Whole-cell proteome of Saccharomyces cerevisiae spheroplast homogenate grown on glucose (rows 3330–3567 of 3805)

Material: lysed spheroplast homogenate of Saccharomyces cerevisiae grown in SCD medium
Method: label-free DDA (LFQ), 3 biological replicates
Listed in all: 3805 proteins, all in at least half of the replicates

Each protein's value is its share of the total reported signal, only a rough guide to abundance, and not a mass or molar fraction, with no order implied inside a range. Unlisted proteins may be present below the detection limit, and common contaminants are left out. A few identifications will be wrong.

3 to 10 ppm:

| symbol | accession | protein name |
| --- | --- | --- |
| ADH4 | P10127 | Alcohol dehydrogenase 4 |
| ALG14 | P38242 | UDP-N-acetylglucosamine transferase subunit ALG14 |
| ALY2 | P47029 | Arrestin-related trafficking adapter 3 |
| APJ1 | P53940 | J domain-containing protein APJ1 |
| ARP6 | Q12509 | Actin-like protein ARP6 |
| ASI1 | P54074 | ERAD-associated E3 ubiquitin-protein ligase ASI1 |
| ASI3 | P53983 | Probable ERAD-associated E3 ubiquitin-protein ligase ASI1 |
| ATG18 | P43601 | Autophagy-related protein 18 |
| AXL1 | P40851 | Putative protease AXL1 |
| BCH2 | P36122 | Protein BCH2 |
| BDF2 | Q07442 | Bromodomain-containing factor 2 |
| BDP1 | P46678 | Transcription factor TFIIIB component B'' |
| BMT5 | P40493 | 25S rRNA (uridine(2634)-N(3))-methyltransferase |
| BPH1 | P25356 | Beige protein homolog 1 |
| BSP1 | Q06604 | F-actin capping regulator BSP1 |
| BUD16 | P39988 | Putative pyridoxal kinase BUD16 |
| BUD9 | P53226 | Bud site selection protein 9 |
| BYE1 | P36106 | Transcription factor BYE1 |
| CAD1 | P24813 | AP-1-like transcription factor YAP2 |
| CAF120 | P53836 | CCR4-NOT transcriptional complex subunit CAF120 |
| CAF4 | P36130 | CCR4-associated factor 4 |
| CAK1 | P43568 | Serine/threonine-protein kinase CAK1 |
| CBF2 | P32504 | Centromere DNA-binding protein complex CBF3 subunit A |
| CIK1 | Q01649 | Spindle pole body-associated protein CIK1 |
| CIN2 | P46670 | Tubulin-specific chaperone C |
| CLF1 | Q12309 | Pre-mRNA-splicing factor CLF1 |
| CMK1 | P27466 | Calcium/calmodulin-dependent protein kinase I |
| CNE1 | P27825 | Calnexin homolog |
| CNM67 | P53865 | Chaotic nuclear migration protein 67 |
| COG5 | P53951 | Conserved oligomeric Golgi complex subunit 5 |
| COS9 | P36034 | Protein COS9 |
| COX11 | P19516 | Cytochrome c oxidase assembly protein COX11, mitochondrial |
| CPD1 | P53314 | 2',3'-cyclic-nucleotide 3'-phosphodiesterase |
| CRG1 | P38892 | Probable S-adenosylmethionine-dependent methyltransferase CRG1 |
| CSA1 | Q06616 | CDC5 pindle pole body anchor protein 1 |
| CSE2 | P33308 | Mediator of RNA polymerase II transcription subunit 9 |
| CTF8 | P38877 | Chromosome transmission fidelity protein 8 |
| CUE2 | P36075 | Endonuclease CUE2 |
| CUE3 | P53137 | RQC trigger complex subunit CUE3 |
| CYC2 | P38909 | Cytochrome c mitochondrial import factor CYC2 |
| DAT1 | P13483 | Oligo(A)/oligo(T)-binding protein |
| DBR1 | P24309 | Lariat debranching enzyme |
| DCG1 | P32460 | Protein DCG1 |
| DCK1 | Q06409 | DOCK-like protein 1 |
| DIA4 | P38705 | Serine--tRNA ligase, mitochondrial |
| DPB11 | P47027 | DNA replication regulator DPB11 |
| DPB3 | P27344 | DNA polymerase epsilon subunit C |
| EAF1 | Q06337 | Chromatin modification-related protein EAF1 |
| EAF5 | P39995 | Chromatin modification-related protein EAF5 |
| ECM2 | P38241 | Pre-mRNA-splicing factor SLT11 |
| ECM38 | Q05902 | Glutathione hydrolase proenzyme |
| ENV10 | Q99382 | SRP-independent targeting protein 2 |
| FAR7 | P43592 | Factor arrest protein 7 |
| FDO1 | P40214 | Protein FDO1 |
| FRE6 | Q12473 | Ferric reductase transmembrane component 6 |
| FRK1 | Q03002 | Fatty acyl-CoA synthetase and RNA processing-associated kinase 1 |
| FYV8 | P46949 | Protein FYV8 |
| GAD1 | Q04792 | Glutamate decarboxylase |
| GAL80 | P04387 | Galactose/lactose metabolism regulatory protein GAL80 |
| GEP3 | Q08622 | Genetic interactor of prohibitins 3, mitochondrial |
| GFD2 | P25370 | Good for full DBP5 activity protein 2 |
| GIS4 | Q04233 | Protein GIS4 |
| GLE1 | Q12315 | mRNA export factor GLE1 |
| GPB2 | P39717 | Guanine nucleotide-binding protein subunit beta 2 |
| GPC1 | P48236 | Glycerophosphocholine acyltransferase 1 |
| GPI12 | P23797 | N-acetylglucosaminyl-phosphatidylinositol de-N-acetylase |
| GRC3 | Q07845 | Polynucleotide 5'-hydroxyl-kinase GRC3 |
| GRR1 | P24814 | SCF E3 ubiquitin ligase complex F-box protein GRR1 |
| GRX8 | Q05926 | Glutaredoxin-8 |
| GYP1 | Q08484 | GTPase-activating protein GYP1 |
| GYP6 | P32806 | GTPase-activating protein GYP6 |
| HAL9 | Q12180 | Halotolerance protein 9 |
| HAP2 | P06774 | Transcriptional activator HAP2 |
| HCS1 | P34243 | DNA polymerase alpha-associated DNA helicase A |
| HER2 | Q03557 | Glutamyl-tRNA(Gln) amidotransferase subunit A, mitochondrial |
| HIR2 | P32480 | Protein HIR2 |
| HIR3 | P47171 | Histone transcription regulator 3 |
| HIT1 | P46973 | Protein HIT1 |
| HMS2 | P47175 | Probable transcription factor HMS2 |
| HOS4 | P40480 | Protein HOS4 |
| HRD1 | Q08109 | ERAD-associated E3 ubiquitin-protein ligase HRD1 |
| HSH155 | P49955 | U2 snRNP component HSH155 |
| HST2 | P53686 | NAD-dependent protein deacetylase HST2 |
| HYM1 | P32464 | Protein HYM1 |
| IDS2 | P46958 | IME2-dependent-signaling protein |
| IES2 | P40154 | Ino eighty subunit 2 |
| INO1 | P11986 | Inositol-3-phosphate synthase |
| INO2 | P26798 | Protein INO2 |
| IRC5 | P43610 | Uncharacterized ATP-dependent helicase IRC5 |
| IRC6 | P43615 | Increased recombination centers protein 6 |
| IRC8 | P47046 | Uncharacterized protein IRC8 |
| JIP4 | Q03361 | Uncharacterized protein JIP4 |
| JJJ3 | P47138 | Diphthamide biosynthesis protein 4 |
| KAR3 | P17119 | Kinesin-like protein KAR3 |
| KCC4 | P25389 | Probable serine/threonine-protein kinase KCC4 |
| KIN28 | P06242 | Serine/threonine-protein kinase KIN28 |
| LAM6 | Q08001 | Membrane-anchored lipid-binding protein LAM6 |
| LDB19 | Q12502 | Protein LDB19 |
| LOT5 | P34234 | Protein LOT5 |
| MCD1 | Q12158 | Sister chromatid cohesion protein 1 |
| MCH4 | Q08268 | Probable transporter MCH4 |
| MED6 | P38782 | Mediator of RNA polymerase II transcription subunit 6 |
| MEF2 | P39677 | Ribosome-releasing factor 2, mitochondrial |
| MGS1 | P40151 | DNA-dependent ATPase MGS1 |
| MIX23 | P38162 | Mitochondrial intermembrane space cysteine motif-containing protein MIX23 |
| MMM1 | P41800 | Maintenance of mitochondrial morphology protein 1 |
| MMT2 | Q08970 | Mitochondrial metal transporter 2 |
| MNR2 | P35724 | Manganese resistance protein MNR2 |
| MNT3 | P40549 | Alpha-1,3-mannosyltransferase MNT3 |
| MOD5 | P07884 | tRNA dimethylallyltransferase |
| MPT5 | P39016 | Suppressor protein MPT5 |
| MRL1 | Q06815 | Mannose 6-phosphate receptor-like protein 1 |
| MSH3 | P25336 | DNA mismatch repair protein MSH3 |
| MSN2 | P33748 | Zinc finger protein MSN2 |
| MSS18 | P08593 | Protein MSS18 |
| MTC3 | P53077 | Maintenance of telomere capping protein 3, mitochondrial |
| MTG2 | P38860 | GTPase MTG2, mitochondrial |
| NAS2 | P40555 | Probable 26S proteasome regulatory subunit p27 |
| NCE101 | Q02820 | Non-classical export protein 1 |
| NDC80 | P40460 | Kinetochore protein NDC80 |
| NGG1 | P32494 | SAGA complex subunit NGG1 |
| NGL1 | Q08213 | RNA exonuclease NGL1 |
| NNF1 | P47149 | Kinetochore-associated protein NNF1 |
| NNR2 | P36059 | ATP-dependent (S)-NAD(P)H-hydrate dehydratase |
| NRT1 | Q08485 | Nicotinamide riboside transporter 1 |
| NSE1 | Q07913 | Non-structural maintenance of chromosomes element 1 |
| NSE4 | P43124 | Non-structural maintenance of chromosome element 4 |
| NTA1 | P40354 | Protein N-terminal amidase |
| ODC1 | Q03028 | Mitochondrial 2-oxodicarboxylate carrier 1 |
| OM45 | P16547 | Mitochondrial outer membrane protein OM45 |
| OPY1 | P38271 | Pleckstrin homology domain protein OPY1 |
| ORC1 | P54784 | Origin recognition complex subunit 1 |
| ORC6 | P38826 | Origin recognition complex subunit 6 |
| PCL6 | P40038 | PHO85 cyclin-6 |
| PDE1 | P22434 | 3',5'-cyclic-nucleotide phosphodiesterase 1 |
| PDH1 | Q12428 | Probable 2-methylcitrate dehydratase |
| PEP12 | P32854 | Syntaxin PEP12 |
| PER33 | Q12144 | Pore and endoplasmic reticulum protein of 33 kDa |
| PET100 | P38958 | Protein PET100, mitochondrial |
| PET54 | P10834 | Protein PET54 |
| PEX15 | Q08215 | Peroxisomal membrane protein PEX15 |
| PEX6 | P33760 | Peroxisomal ATPase PEX6 |
| PIB1 | Q06651 | E3 ubiquitin-protein ligase PIB1 |
| PLB1 | P39105 | Lysophospholipase 1 |
| PMT5 | P52867 | Dolichyl-phosphate-mannose--protein mannosyltransferase 5 |
| PNT1 | P38969 | Pentamidine resistance factor, mitochondrial |
| POM33 | Q12164 | Pore membrane protein of 33 kDa |
| PPN2 | P40152 | Zinc-dependent endopolyphosphatase |
| PRM8/PRM9 | P53174 | Pheromone-regulated membrane protein 8 |
| PRP3 | Q03338 | U4/U6 small nuclear ribonucleoprotein PRP3 |
| PRP31 | P49704 | Pre-mRNA-processing factor 31 |
| PRP9 | P19736 | Pre-mRNA-splicing factor PRP9 |
| PSF2 | P40359 | DNA replication complex GINS protein PSF2 |
| PSF3 | Q12146 | DNA replication complex GINS protein PSF3 |
| PSR2 | Q07949 | Probable phosphatase PSR2 |
| PSY4 | P38193 | Serine/threonine-protein phosphatase 4 regulatory subunit 2 |
| QRI7 | P43122 | tRNA N6-adenosine threonylcarbamoyltransferase, mitochondrial |
| RAD30 | Q04049 | DNA polymerase eta |
| RAD53 | P22216 | Serine/threonine-protein kinase RAD53 |
| RAD7 | P06779 | DNA repair protein RAD7 |
| RAF1 | Q06891 | Trans-acting factor D |
| RGP1 | P16664 | Guanine nucleotide exchange factor subunit RGP1 |
| RIM15 | P43565 | Serine/threonine-protein kinase RIM15 |
| RIM20 | Q12033 | pH-response regulator protein palA/RIM20 |
| RNY1 | Q02933 | Ribonuclease T2-like |
| RPN14 | P53196 | 26S proteasome regulatory subunit RPN14 |
| RQT4 | P36119 | RQC trigger complex subunit RQT4 |
| RTP1 | Q12751 | RNA polymerase II assembly factor RTP1 |
| RTR1 | P40084 | RNA polymerase II subunit B1 CTD phosphatase RTR1 |
| RTT101 | P47050 | Cullin-8 |
| SCS3 | P53012 | Acyl-coenzyme A diphosphatase SCS3 |
| SEN34 | P39707 | tRNA-splicing endonuclease subunit SEN34 |
| SFP1 | P32432 | Transcription factor SFP1 |
| SHE4 | P51534 | SWI5-dependent HO expression protein 4 |
| SIP1 | P32578 | SNF1 protein kinase subunit beta-1 |
| SLM5 | P25345 | Asparagine--tRNA ligase, mitochondrial |
| SLN1 | P39928 | Osmosensing histidine protein kinase SLN1 |
| SMF2 | P38778 | Manganese transporter SMF2 |
| SNF11 | P38956 | Transcription regulatory protein SNF11 |
| SNZ3/SNZ2 | P43545 | Probable pyridoxal 5'-phosphate synthase subunit SNZ3 |
| SOK1 | P40317 | Protein SOK1 |
| SOK2 | P53438 | Protein SOK2 |
| SPC19 | Q03954 | DASH complex subunit SPC19 |
| SPC24 | Q04477 | Kinetochore protein SPC24 |
| SPC25 | P40014 | Kinetochore protein SPC25 |
| SPT7 | P35177 | SAGA complex subunit SPT7 |
| STE7 | P06784 | Serine/threonine-protein kinase STE7 |
| STP3 | Q05937 | Zinc finger protein STP3 |
| STU1 | P38198 | Protein STU1 |
| SWP82 | P43554 | SWI/SNF global transcription activator complex subunit SWP82 |
| SYC1 | Q08553 | Protein SYC1 |
| SYN8 | P31377 | Syntaxin-8 |
| TAF7 | Q05021 | Transcription initiation factor TFIID subunit 7 |
| TAM41 | P53230 | Phosphatidate cytidylyltransferase, mitochondrial |
| TEL2 | P53038 | Telomere length regulation protein TEL2 |
| TFC6 | Q06339 | Transcription factor tau 91 kDa subunit |
| TFS1 | P14306 | Carboxypeptidase Y inhibitor |
| TGL3 | P40308 | Triacylglycerol lipase 3 |
| TGL5 | Q12043 | Triacylglycerol lipase 5 |
| TIM18 | Q08749 | Mitochondrial import inner membrane translocase subunit TIM18 |
| TOF1 | P53840 | Topoisomerase 1-associated factor 1 |
| TPN1 | P53099 | Vitamin B6 transporter TPN1 |
| TPO5 | P36029 | Polyamine transporter TPO5 |
| TRE1 | Q08919 | Uncharacterized protein TRE1 |
| TRF5 | P48561 | Poly(A) RNA polymerase protein 1 |
| TRR2 | P38816 | Thioredoxin reductase 2, mitochondrial |
| TRS65 | P32893 | Trafficking protein particle complex II-specific subunit 65 |
| UGA3 | P26370 | Transcriptional activator protein UGA3 |
| VHS3 | Q08438 | Phosphopantothenoylcysteine decarboxylase subunit VHS3 |
| VPS51 | P36116 | Vacuolar protein sorting-associated protein 51 |
| VPS62 | P53285 | Vacuolar protein sorting-associated protein 62 |
| XKS1 | P42826 | Xylulose kinase |
| YBL059W | P34224 | Uncharacterized protein YBL059W |
| YBL081W | P38180 | Uncharacterized protein YBL081W |
| YCG1 | Q06680 | Condensin complex subunit 3 |
| YCR061W | P25639 | Uncharacterized membrane protein YCR061W |
| YDL073W | Q07454 | UPF0592 protein YDL073W |
| YDR090C | Q03193 | Uncharacterized membrane protein YDR090C |
| YDR306C | Q06640 | F-box protein YDR306C |
| YEA6 | P39953 | Mitochondrial nicotinamide adenine dinucleotide transporter 2 |
| YFR018C | P43599 | Uncharacterized protein YFR018C |
| YFR045W | P43617 | Uncharacterized mitochondrial carrier YFR045W |
| YGL185C | P53100 | Putative 2-hydroxyacid dehydrogenase YGL185C |
| YGR237C | P50089 | Uncharacterized protein YGR237C |
| YJR015W | P47090 | Uncharacterized endoplasmic reticulum membrane protein YJR015W |
| YJR096W | P47137 | Uncharacterized oxidoreductase YJR096W |
| YJR124C | P47159 | Uncharacterized membrane protein YJR124C |
| YKL023W | P36103 | Uncharacterized protein YKL023W |
| YKL075C | P36083 | Uncharacterized protein YKL075C |
| YKL091C | P33324 | CRAL-TRIO domain-containing protein YKL091C |
| YLL032C | Q07834 | KH domain-containing protein YLL032C |
| YLR278C | Q05854 | Uncharacterized transcriptional regulatory protein YLR278C |
| YLR345W | Q06137 | Putative 6-phosphofructo-2-kinase/fructose-2,6-bisphosphatase YLR345W |
| YMR1 | P47147 | Phosphoinositide 3-phosphatase |
| YNL193W | P53870 | Uncharacterized protein YNL193W |
| YNR048W | P53740 | Phospholipid-transporting ATPase accessory subunit CRF1 |
| YPI1 | P43587 | Type 1 phosphatases regulator YPI1 |
| YPL107W | Q02873 | UPF0651 protein YPL107W, mitochondrial |